# QDPR – Quinoid dihydropteridine reductase in Oryctolagus cuniculus [G1SNH7]

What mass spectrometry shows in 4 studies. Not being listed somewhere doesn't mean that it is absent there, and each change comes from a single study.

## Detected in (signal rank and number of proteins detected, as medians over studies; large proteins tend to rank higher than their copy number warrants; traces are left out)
  liver — no. 190 of 800 (3 studies, 160 to 270)
  liver (Oryctolagus cuniculus with Rabbit haemorrhagic disease virus) — no. 320 of 1200 (1 study)
  heart left ventricle — no. 770 of 4300 (1 study)